Title: LOC100381658 (23-bisphosphoglycerate-independent phosphoglycerate mutase 1), Zea mays [C0HHU2]

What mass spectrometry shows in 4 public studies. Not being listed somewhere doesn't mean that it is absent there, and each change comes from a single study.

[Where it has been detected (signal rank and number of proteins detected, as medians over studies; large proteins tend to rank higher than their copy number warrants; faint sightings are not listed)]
callus [rank 240 of 1400 (1 study)]
embryo [rank 300 of 1700 (1 study)]
root [rank 240 of 1000 (3 studies, 160 to 390)]
leaf [rank 370 of 1400 (2 studies, 350 to 400)]

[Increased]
callus induced from mature embryo (one month) vs mature embryo [callus induced in culture from mature zygotic embryos of maize Tuxpeño VS-535 vs mature zygotic embryos of maize Tuxpeño VS-535]: 2.5× (n=3)

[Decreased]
mature embryo vs immature embryo [mature zygotic embryos of maize Tuxpeño VS-535 vs immature zygotic embryos of maize Tuxpeño VS-535]: 1.7× (n=3)
low nitrogen (10% N) vs high nitrogen (100% N) [roots of popcorn inbred line L80 (low nitrogen use efficiency) at V6 stage]: 2.1× (n=3)